## SCO3999 Lipoprotein in Streptomyces coelicolor

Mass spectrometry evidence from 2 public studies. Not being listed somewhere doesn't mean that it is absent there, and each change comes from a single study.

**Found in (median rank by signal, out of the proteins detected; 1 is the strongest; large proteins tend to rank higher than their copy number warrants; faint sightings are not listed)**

cultured cells: #780 of 1900 (2 studies, 770 to 780)

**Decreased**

65 h vs 33 h after inoculation (after vs before phosphate depletion) — mycelium of Streptomyces coelicolor M1152 from batch fermentations — 2.8× (n=3)
strain 2H1A vs wild type — Streptomyces coelicolor colonies grown on SFM agar — 1.9× (n=3)
strain 2H1I vs wild type — Streptomyces coelicolor colonies grown on SFM agar — 3.7× (n=3)
strain 8H1B vs wild type — Streptomyces coelicolor colonies grown on SFM agar — 1.6× (n=3)
strain 9H1B vs wild type — Streptomyces coelicolor colonies grown on SFM agar — 2.3× (n=3)